**Fat body protein 2 (Pdh), Drosophila melanogaster [Q9VV42]**

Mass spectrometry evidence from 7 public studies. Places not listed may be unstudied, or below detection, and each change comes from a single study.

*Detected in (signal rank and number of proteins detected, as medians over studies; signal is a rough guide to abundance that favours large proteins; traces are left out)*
- head  #28 of 5300 (3 studies, 10 to 51)
- whole body  #500 of 3100 (3 studies, 280 to 2800)
- testis  #3900 of 5700 (1 study)

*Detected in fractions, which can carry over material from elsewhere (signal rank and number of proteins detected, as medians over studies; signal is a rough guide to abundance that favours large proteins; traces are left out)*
- brain, mitochondria  #160 of 2000 (1 study)

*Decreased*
- whole Drosophila melanogaster flies | germ-free vs conventionally reared | 2× (n=3)